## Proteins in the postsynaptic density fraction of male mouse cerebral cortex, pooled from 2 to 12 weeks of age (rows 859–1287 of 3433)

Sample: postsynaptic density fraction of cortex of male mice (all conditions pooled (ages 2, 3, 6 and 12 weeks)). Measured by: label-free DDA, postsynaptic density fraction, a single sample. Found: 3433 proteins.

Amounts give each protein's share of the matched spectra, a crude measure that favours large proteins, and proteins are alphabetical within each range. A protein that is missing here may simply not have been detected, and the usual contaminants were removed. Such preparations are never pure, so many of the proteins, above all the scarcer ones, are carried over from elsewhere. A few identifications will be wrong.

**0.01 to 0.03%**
- 100816764 calmin isoform a
- 100818161 rap1 GTPase-GDP dissociation stimulator 1 isoform a
- 10181116 28S ribosomal protein S31, mitochondrial precursor
- 103472019 general receptor for phosphoinositides 1-associated scaffold protein
- 1039741861 inverted formin-2 isoform X2
- 1039751257 39S ribosomal protein L39, mitochondrial isoform X1
- 1039756392 cyclin-Y isoform X1
- 1039757216 kinesin light chain 2 isoform X1
- 1039758060 neuroblast differentiation-associated protein AHNAK isoform X2
- 1039760262 MAP kinase-activating death domain protein isoform X1
- 1039760901 ATP-dependent zinc metalloprotease YME1L1 isoform X1
- 1039761441 NMDA receptor synaptonuclear signaling and neuronal migration factor isoform X1
- 1039762360 vacuolar protein sorting-associated protein 16 homolog isoform X1
- 1039770848 ataxin-2 isoform X1
- 1039772858 SUN domain-containing protein 1 isoform X6
- 1039779587 NAD-dependent protein deacetylase sirtuin-2 isoform X2
- 1039781739 cadherin-13 isoform X2
- 1039789750 F-actin-uncapping protein RLTPR isoform X2
- 1039790376 microtubule-associated serine/threonine-protein kinase 3 isoform X10
- 109730895 Purine-rich element binding protein G
- 110347502 protein FAM171A2 precursor
- 110626031 KH domain-containing, RNA-binding, signal transduction-associated protein 1
- 112181167 complement component 1 Q subcomponent-binding protein, mitochondrial
- 113680348 fascin
- 114050895 cadherin EGF LAG seven-pass G-type receptor 2 isoform 1 precursor
- 114326546 phosphoglycerate mutase 1
- 116256512 heterogeneous nuclear ribonucleoprotein D0 isoform a
- 117616416 Pak6 [synthetic construct]
- 119120890 sodium/calcium exchanger 1 isoform A precursor
- 119395752 potassium voltage-gated channel subfamily A member 1
- 120444918 ras GTPase-activating protein 3
- 1208521 synaptophysin
- 124301219 arf-GAP with GTPase, ANK repeat and PH domain-containing protein 3 isoform a
- 124487229 breakpoint cluster region protein
- 124487313 glutaminase kidney isoform, mitochondrial isoform 1
- 124487493 signal-induced proliferation-associated 1-like protein 2
- 124517716 solute carrier family 12 member 2
- 125490368 phosphatidylinositol 5-phosphate 4-kinase type-2 alpha
- 126090932 nucleolar protein 56
- 126517480 ankyrin repeat domain-containing protein 63
- 12667794 reticulon-4 receptor precursor
- 126723792 sorting nexin-27 isoform 1
- 12833586 unnamed protein product
- 12833936 unnamed protein product
- 12835918 unnamed protein product
- 12841706 unnamed protein product
- 12846159 unnamed protein product
- 12846252 unnamed protein product
- 12847531 unnamed protein product
- 12847728 unnamed protein product
- 12851039 unnamed protein product
- 12857620 unnamed protein product
- 12859535 unnamed protein product
- 12861034 unnamed protein product
- 12963591 stomatin-like protein 2, mitochondrial
- 12963655 60S ribosomal protein L38
- 131412178 kinesin light chain 1 isoform 1D
- 13384618 guanine nucleotide-binding protein G(I)/G(S)/G(O) subunit gamma-12
- 13384742 28S ribosomal protein S36, mitochondrial isoform 1
- 13384904 28S ribosomal protein S22, mitochondrial
- 13385322 NADH dehydrogenase [ubiquinone] 1 beta subcomplex subunit 7
- 13385392 alpha-soluble NSF attachment protein
- 13385408 60S ribosomal protein L11
- 13385492 NADH dehydrogenase [ubiquinone] 1 alpha subcomplex subunit 6
- 13385558 NADH dehydrogenase [ubiquinone] 1 beta subcomplex subunit 8, mitochondrial precursor
- 13386026 UPF0568 protein C14orf166 homolog
- 13386338 ras-related protein Rap-2b precursor
- 13928670 vacuolar protein sorting-associated protein 35
- 139948800 MAP6 domain-containing protein 1
- 14149647 60S ribosomal protein L9
- 14149756 eukaryotic translation initiation factor 2 subunit 2
- 14193725 protein tyrosine phosphatase non-receptor type substrate I
- 145579294 Chain A, Structural Basis For Selection Of Glycosylated Substrate By Scffbs1 Ubiquitin Ligase
- 146134507 YLP motif-containing protein 1
- 146231985 apoptotic chromatin condensation inducer in the nucleus isoform 2
- 14626498 GABA(A) receptor gamma 2 subunit
- 148664250 heterogeneous nuclear ribonucleoprotein D-like
- 148665046 RIKEN cDNA 2810401C16, isoform CRA_c, partial
- 148665412 mCG130125, isoform CRA_b, partial
- 148665899 ATP synthase, H+ transporting, mitochondrial F0 complex, subunit F, isoform CRA_b, partial
- 148666541 RIKEN cDNA 2810422B04, isoform CRA_b, partial
- 148666976 contactin 6, isoform CRA_b, partial
- 148667988 SPEG complex locus, isoform CRA_b, partial
- 148668278 serine/threonine kinase 24 (STE20 homolog, yeast), partial
- 148669997 adenosine monophosphate deaminase 2 (isoform L), isoform CRA_c, partial
- 148670589 RAB5C, member RAS oncogene family, isoform CRA_b, partial
- 148670608 ATP citrate lyase, isoform CRA_a
- 148671187 ATP-binding cassette, sub-family B (MDR/TAP), member 8, isoform CRA_a
- 148671888
- 148672373
- 148673233 phosphoprotein associated with glycosphingolipid microdomains 1, isoform CRA_b, partial
- 148675904 malate dehydrogenase 1, NAD (soluble), isoform CRA_c, partial
- 148677171 mCG141435, partial
- 148677440
- 148677749 neural precursor cell expressed, developmentally down-regulated gene 4-like, isoform CRA_c
- 148678962 mCG11048, isoform CRA_b, partial
- 148679174 nucleoporin 93, isoform CRA_b
- 148679646 heat shock factor binding protein 1, isoform CRA_a
- 148680264 mCG5258, isoform CRA_b, partial
- 148681386 succinate dehydrogenase complex, subunit B, iron sulfur (Ip), isoform CRA_c
- 148681636 single-stranded DNA binding protein 1, isoform CRA_c, partial
- 148682678 A kinase (PRKA) anchor protein (yotiao) 9, isoform CRA_a
- 148682710 mCG49614, isoform CRA_b
- 148683923 diacylglycerol kinase, epsilon, partial
- 148685167 ribosomal protein S15a, isoform CRA_a
- 148685673 fusion, derived from t(12
- 148686123 cell cycle exit and neuronal differentiation 1, isoform CRA_b, partial
- 148686433 NADH dehydrogenase (ubiquinone) Fe-S protein 4, partial
- 148686768 cytochrome P450, family 46, subfamily a, polypeptide 1, isoform CRA_a, partial
- 148687432 transducin (beta)-like 2, isoform CRA_a, partial
- 148687681 vacuolar protein sorting 33A (yeast)
- 148689921 hect (homologous to the E6-AP (UBE3A) carboxyl terminus) domain and RCC1 (CHC1)-like domain (RLD) 2, isoform CRA_a
- 148692922
- 148694162 casein kinase 1, gamma 1, partial
- 148694624
- 148695104 Sjogren syndrome antigen B, isoform CRA_b, partial
- 148695609 protein kinase C and casein kinase substrate in neurons 3, isoform CRA_b, partial
- 148696062 leucine rich repeat containing 57, isoform CRA_d, partial
- 148696857 splicing factor, arginine/serine-rich 14, isoform CRA_b, partial
- 148697713 calcium channel, voltage-dependent, gamma subunit 2, isoform CRA_a, partial
- 148698365
- 148699227 myeloid-associated differentiation marker, isoform CRA_b, partial
- 148700097 leucine rich repeat transmembrane neuronal 3, partial
- 148700252 calcium binding atopy-related autoantigen 1, isoform CRA_c, partial
- 148701649 ubiquinol-cytochrome c reductase, complex III subunit VII, isoform CRA_c, partial
- 148702406 guanine nucleotide binding protein, alpha 13, isoform CRA_a, partial
- 148702808 mitochondrial ribosomal protein L12, partial
- 148703118 acyl-Coenzyme A dehydrogenase family, member 9, isoform CRA_e
- 148704056 PTK2 protein tyrosine kinase 2 beta, isoform CRA_c
- 148704589 reticulon 1, isoform CRA_b, partial
- 148705099 mCG10028, isoform CRA_a
- 148706135 tripartite motif protein 28
- 148706231 mCG5564, partial
- 148706603 cytochrome c oxidase subunit VIIa polypeptide 2-like, isoform CRA_c, partial
- 148707802 aspartyl-tRNA synthetase
- 148708705 cordon-bleu, isoform CRA_b, partial
- 15147224 sideroflexin-1
- 15778440 zinedin
- 158631246 NADH dehydrogenase [ubiquinone] 1 beta subcomplex subunit 11, mitochondrial
- 158705916 Metabotropic glutamate receptor 4
- 158711668 inward rectifier potassium channel 4
- 158937310 coiled-coil domain-containing protein 177
- 15928791 Rangap1 protein
- 160707896 serine-threonine kinase receptor-associated protein
- 161086971 F-actin-capping protein subunit alpha-1
- 161484658 peptidyl-prolyl cis-trans isomerase FKBP8 isoform a
- 162287223 leucine-rich repeat-containing protein 73
- 163310765 serum albumin preproprotein
- 163310986 Chain A, Mouse Profilin Iia In Complex With A Double Repeat From The Fh1 Domain Of Mdia1
- 163965382 neural cell adhesion molecule 2 isoform a precursor
- 164419753 glutamate receptor 4 isoform 2 precursor
- 164519055 protein FAM131B isoform a
- 165932379 plasminogen activator inhibitor 1 RNA-binding protein isoform 3
- 166295175 synaptotagmin-3
- 169234955 dendrin
- 170763481 AP-3 complex subunit mu-2
- 171184435 very-long-chain (3R)-3-hydroxyacyl-CoA dehydratase 3
- 171543899 plexin-A4 precursor
- 17157985 28S ribosomal protein S5, mitochondrial
- 18087751 protocadherin gamma-C5 precursor
- 18390323 ras-related protein Rab-14
- 18652252 target of myb1-like protein 2
- 18699726 vacuolar protein sorting-associated protein 4A
- 188219585 cGMP-dependent protein kinase 2
- 18859597 NADH dehydrogenase [ubiquinone] 1 subunit C2
- 190610036 cytoplasmic protein NCK2
- 19073381 laminet-2A
- 19263326 glutamate receptor-interacting protein 1 isoform 1
- 19526848 mitochondrial amidoxime reducing component 2 precursor
- 19526878 pyrroline-5-carboxylate reductase 2
- 19527154 protein BRICK1
- 19527228 CDGSH iron-sulfur domain-containing protein 1
- 19527322 LETM1 domain-containing protein 1
- 19527358 pre-mRNA-processing factor 19 isoform 2
- 19705424 26S proteasome non-ATPase regulatory subunit 3
- 199143 milk fat globule membrane protein E8
- 20257506 guanine nucleotide binding protein beta 4
- 20452466 ferrochelatase, mitochondrial
- 20544149 casein kinase I isoform delta isoform 1
- 20810027 Acetyl-Coenzyme A acyltransferase 2 (mitochondrial 3-oxoacyl-Coenzyme A thiolase)
- 20988722 Mrps30 protein
- 21312594 mitochondrial pyruvate carrier 2
- 21313156 dnaJ homolog subfamily B member 4
- 21450317 histone deacetylase 11
- 219521367 Unknown (protein for MGC:198637)
- 22094989 mitochondrial import inner membrane translocase subunit TIM50 precursor
- 22122615 beta-centractin
- 22128625 39S ribosomal protein L37, mitochondrial precursor
- 224922837 cytospin-A isoform a
- 225543191 rootletin isoform 1
- 225703070 centromere protein V
- 226371698 exocyst complex component 6B
- 226442859 VPS9 domain-containing protein 1 isoform 2
- 226443026 nucleosome assembly protein 1-like 1 isoform 1 precursor
- 226443061 ubiquitin carboxyl-terminal hydrolase 31
- 226443091 heterogeneous nuclear ribonucleoprotein A0
- 23346511 protein phosphatase 1 regulatory inhibitor subunit 16B
- 23346595 MICOS complex subunit MIC13 precursor
- 237874261 interleukin-1 receptor accessory protein-like 1 precursor
- 238624186 glypican-4 precursor
- 238637277 4F2 cell-surface antigen heavy chain isoform a
- 241982740 metaxin-1 isoform 1
- 242397501 metaxin-3
- 2435503
- 24418919 glycogen phosphorylase, brain form
- 24418935 dual specificity tyrosine-phosphorylation-regulated kinase 1A
- 251823964 neuropilin and tolloid-like protein 1 precursor
- 254281243 ena/VASP-like protein isoform 1
- 254553372 isoleucine--tRNA ligase, cytoplasmic
- 254588016 janus kinase and microtubule-interacting protein 1
- 254675270 40S ribosomal protein S5
- 255982539 F-box/LRR-repeat protein 16
- 256985203 28S ribosomal protein S29, mitochondrial isoform 2
- 257096063 igLON family member 5 precursor
- 257743039 L-lactate dehydrogenase A chain isoform 2
- 257900522 MAGUK p55 subfamily member 6 isoform a
- 25955503 Sec24 related gene family, member C (S. cerevisiae)
- 26006165 mKIAA0443 protein
- 26006231 mKIAA0940 protein
- 26324321 unnamed protein product
- 26345686 unnamed protein product
- 26350053 unnamed protein product
- 26352976 unnamed protein product
- 26352986 unnamed protein product
- 26377673 unnamed protein product
- 268837785 splicing factor 3B subunit 2
- 27228982 28S ribosomal protein S23, mitochondrial isoform a
- 27369694 SH3 domain-binding glutamic acid-rich-like protein 2
- 274319588 dipeptidyl aminopeptidase-like protein 6 isoform 3
- 27447550 coiled-coil transcriptional coactivator
- 27753958 spermatogenesis-associated protein 2-like protein
- 27754007 acyl carrier protein, mitochondrial precursor
- 27777697 paralemmin-2
- 28077049 charged multivesicular body protein 4b
- 28201956 mRNA export factor
- 283945516 phospholipid phosphatase-related protein type 3 isoform 1
- 28395018 junction plakoglobin
- 28628069 long-chain acyl-CoA synthetase
- 290756102 beta-globin
- 30017461 arf-GAP with GTPase, ANK repeat and PH domain-containing protein 1 isoform 1
- 3004994 G protein-coupled receptor kinase 6
- 30425210 SEC14 domain and spectrin repeat-containing protein 1
- 3097244 ribosomal protein S14
- 31560686 heat shock-related 70 kDa protein 2
- 31980998 acyl-coenzyme A thioesterase 9, mitochondrial isoform 1
- 31981600 NADH dehydrogenase [ubiquinone] 1 alpha subcomplex subunit 2
- 31981605 myosin light chain 4
- 31982373 rRNA 2'-O-methyltransferase fibrillarin
- 3219774 Peroxiredoxin-6
- 33146398 voltage-dependent calcium channel beta1 subunit
- 33468931 serine--tRNA ligase, cytoplasmic isoform 1
- 33469051 tubulin polymerization-promoting protein
- 33859604 26S protease regulatory subunit 7
- 33859660 serine/threonine-protein phosphatase 2A 56 kDa regulatory subunit epsilon isoform
- 341940420 Cytohesin-2
- 341940868 Kinesin-like protein KIF21B
- 34328063 metabotropic glutamate receptor 1 isoform alpha precursor
- 36031035 structural maintenance of chromosomes protein 3
- 37202121 4-aminobutyrate aminotransferase, mitochondrial isoform 1 precursor
- 37360330 mKIAA1334 protein
- 37537518 acylglycerol kinase, mitochondrial precursor
- 37805313 C2 calcium-dependent domain containing 2-like
- 387106 aspartate aminotransferase
- 4092671 KH domain RNA binding protein QKI-5A
- 411147387 tyrosine--tRNA ligase, cytoplasmic
- 444189294 ubiquitin-like modifier-activating enzyme 1 isoform 1
- 459683845 60S ribosomal protein L22 isoform b
- 46488930 astrotactin-2 isoform b precursor
- 47847438 mFLJ00157 protein
- 49022858 mKIAA1027 protein
- 49902622 Atp9a protein, partial
- 50417 unnamed protein product
- 50510335 mKIAA0031 protein
- 50510729 mKIAA0960 protein
- 50510861 mKIAA1258 protein
- 50510949 mKIAA1480 protein
- 50511087 mKIAA1748 protein
- 52788284 Guanine nucleotide-binding protein G(I)/G(S)/G(O) subunit gamma-7
- 547234934 phospholipid-transporting ATPase IA isoform c
- 552953823 death-associated protein kinase 1 isoform 2
- 562151654 nuclear pore complex protein Nup98-Nup96 isoform 1 precursor
- 56541224 Rps19 protein, partial
- 56554097 Chain A, Crystal Structure Of Mouse Phosphoglucose Isomerase
- 56699432 eukaryotic translation initiation factor 4 gamma 1 isoform a
- 56790921 hepatocyte cell adhesion molecule precursor
- 568906415 type I inositol 3,4-bisphosphate 4-phosphatase isoform X1
- 568906557 abl interactor 2 isoform X1
- 568907554 arf-GAP domain and FG repeat-containing protein 1 isoform X1
- 568907669 neuronal tyrosine-phosphorylated phosphoinositide-3-kinase adapter 2 isoform X1
- 568908902 lisH domain and HEAT repeat-containing protein KIAA1468 isoform X6
- 568910823 regulator of G-protein signaling 7 isoform X1
- 568913392 calmodulin-regulated spectrin-associated protein 1 isoform X3
- 568913601 DENN domain-containing protein 1A isoform X1
- 568916002 dolichyl-diphosphooligosaccharide--protein glycosyltransferase subunit 2 isoform X5
- 568916698 ral GTPase-activating protein subunit beta isoform X1
- 568922346 rho guanine nucleotide exchange factor 11 isoform X3
- 568924627 netrin-G1 isoform X1
- 568924767 adhesion G protein-coupled receptor L2 isoform X1
- 568926394 tenascin isoform X1
- 568927077 dnaJ homolog subfamily B member 5 isoform X1
- 568928766 nuclease-sensitive element-binding protein 1 isoform X1
- 568929555 dedicator of cytokinesis protein 7 isoform X1
- 568931328 protein 4.1 isoform X12
- 568934506 CAD protein isoform X1
- 568935992 protein RUFY3 isoform X3
- 568940836 inositol 1,4,5-trisphosphate receptor type 1 isoform X1
- 568944963 myelin-associated glycoprotein isoform X1
- 568949925 caseinolytic peptidase B protein homolog isoform X1
- 568950403 ataxin-2-like protein isoform X2
- 568954084 erlin-2 isoform X1
- 568954153 protein Hook homolog 3 isoform X1
- 568956537 CCR4-NOT transcription complex subunit 1 isoform X1
- 568956599 enhancer of mRNA-decapping protein 4 isoform X1
- 568958665 pleckstrin homology-like domain family B member 1 isoform X1
- 568959424 noelin-2 isoform X1
- 568961580 unconventional myosin-IXa isoform X7
- 568965809 syntaxin-binding protein 5 isoform X1
- 568967554 adenomatous polyposis coli protein 2 isoform X1
- 568969858 RNA-binding protein EWS isoform X1
- 568971212 disintegrin and metalloproteinase domain-containing protein 11 isoform X1
- 568971529 epsin-2 isoform X1
- 568974726 RUN domain-containing protein 3A isoform X2
- 568974918 SRC kinase signaling inhibitor 1 isoform X21
- 568974988 cdc42 effector protein 4 isoform X1
- 568975132 mitochondrial Rho GTPase 1 isoform X1
- 568978086 kinase D-interacting substrate of 220 kDa isoform X1
- 568979504 apoptosis-stimulating of p53 protein 1 isoform X1
- 568981958 neuritin isoform X1
- 568984455 cAMP-specific 3',5'-cyclic phosphodiesterase 4D isoform X1
- 568986618 clusterin isoform X1
- 568986796 calcium-activated potassium channel subunit alpha-1 isoform X1
- 568987089 40S ribosomal protein S24 isoform X1
- 568987140 succinyl-CoA ligase
- 568987488 vinculin isoform X1
- 568990435 zinc finger RNA-binding protein isoform X1
- 568994652 leukocyte surface antigen CD47 isoform X1
- 568999967 large proline-rich protein BAG6 isoform X14
- 569000056 scaffold attachment factor B1 isoform X1
- 569000121 mitogen-activated protein kinase kinase kinase kinase 3 isoform X1
- 569004224 transcription elongation regulator 1 isoform X1
- 569004387 dynactin subunit 4 isoform X1
- 569004659 protocadherin-1 isoform X1
- 569004693 janus kinase and microtubule-interacting protein 2 isoform X1
- 569006320 DNA damage-binding protein 1 isoform X1
- 569009889 filamin-A isoform X1
- 569010236 plasma membrane calcium-transporting ATPase 3 isoform X1
- 590121980 angiomotin isoform 1
- 592743503 phospholipid phosphatase-related protein type 2 isoform 2
- 595763175 beta-adrenergic receptor kinase 1 isoform 1
- 60334810 Rps16 protein
- 60359884 mFLJ00061 protein
- 60360266 mKIAA4213 protein
- 60551062 Adcy5 protein
- 60687506 fructose-bisphosphate aldolase C
- 61888838 3-hydroxyacyl-CoA dehydrogenase type-2
- 62000629 CB1 cannabinoid receptor-interacting protein 1
- 6671746 cofilin-2
- 6677809 40S ribosomal protein S6
- 6678419 tripeptidyl-peptidase 2 isoform 1
- 6678794 dual specificity mitogen-activated protein kinase kinase 1
- 6679345 protein kinase C beta type isoform 1
- 6679501 26S protease regulatory subunit 4
- 6679593 ras-related protein Rab-3A
- 6679909 gamma-aminobutyric acid receptor subunit beta-2 precursor
- 6679911 gamma-aminobutyric acid receptor subunit beta-3 isoform a precursor
- 6680908 cyclin-dependent kinase 5
- 6753164 [3-methyl-2-oxobutanoate dehydrogenase [lipoamide]] kinase, mitochondrial precursor
- 6753540 casein kinase II subunit alpha'
- 6754022 guanine nucleotide-binding protein G(I)/G(S)/G(O) subunit gamma-3 precursor
- 6754240 neuron-specific calcium-binding protein hippocalcin
- 6754706 MARCKS-related protein
- 6755114 peroxiredoxin-5, mitochondrial precursor
- 6755382 ruvB-like 2
- 6755973 protein lin-7 homolog C
- 6755983 visinin-like protein 1
- 67906177 protein transport protein Sec23A
- 70778976 phosphoglycerate kinase 1
- 7106301 microtubule-associated protein RP/EB family member 1
- 7110703 26S protease regulatory subunit 8
- 71725343 malonyl-CoA-acyl carrier protein transacylase, mitochondrial
- 71725385 GTP-binding protein Di-Ras2
- 71892426 proline-rich protein 7
- 72004262 NADH dehydrogenase [ubiquinone] iron-sulfur protein 5
- 72384361 glycogen synthase kinase-3 alpha
- 7242138 sodium/potassium-transporting ATPase subunit beta-2
- 7242199 ras-specific guanine nucleotide-releasing factor 2
- 7305027 gamma-enolase isoform 1
- 7305581 mitochondrial import inner membrane translocase subunit Tim13
- 74140319 unnamed protein product
- 74147193 unnamed protein product
- 74195189 unnamed protein product
- 74195489 unnamed protein product
- 74200521 unnamed protein product
- 74203647 unnamed protein product
- 74216868 unnamed protein product
- 74220435 unnamed protein product
- 74220685 unnamed protein product
- 74224118 unnamed protein product
- 74226963 unnamed protein product
- 745399120 casein kinase II subunit beta isoform 1
- 755516695 G protein-regulated inducer of neurite outgrowth 3 isoform X1
- 755528492 transcription activator BRG1 isoform X5
- 755532231 leucine-rich repeat flightless-interacting protein 2 isoform X1
- 755532817 glutamate receptor ionotropic, kainate 2 isoform X1
- 755537506 kinase suppressor of Ras 1 isoform X1
- 755542272 protein numb homolog isoform X1
- 755544327 F-actin-uncapping protein LRRC16A isoform X1
- 755547553 exocyst complex component 5 isoform X1
- 755551660 disco-interacting protein 2 homolog B isoform X1
- 755558856 40S ribosomal protein S10 isoform X1
- 755560383 gamma-soluble NSF attachment protein isoform X1
- 755564427 serine/threonine-protein kinase A-Raf isoform X1
- 755565071 NHS-like protein 2 isoform X1
- 83745120 60S acidic ribosomal protein P2
- 8394392 synaptotagmin-5
- 84781779 NADH dehydrogenase [ubiquinone] 1 beta subcomplex subunit 6
- 84794611 prickle-like protein 1
- 84875528 39S ribosomal protein L1, mitochondrial isoform 1
- 873090748 Chain C, The Structure Of The Copi Coat Triad
- 890803760 protein FAM126B isoform a
- 9055336 PDZ domain-containing protein GIPC1
- 90903233 phospholipid hydroperoxide glutathione peroxidase, nuclear isoform 1
- 92110037 protein PRRC2A isoform 1
- 938085832 L-lactate dehydrogenase B chain isoform Ldhbx
- 9625037 rho-related GTP-binding protein RhoG precursor
- 9790069 spliceosome RNA helicase Ddx39b
- 9790093 potassium voltage-gated channel subfamily D member 2 precursor
- 9790141 actin-related protein 2/3 complex subunit 3
- 9845253 heterogeneous nuclear ribonucleoprotein H2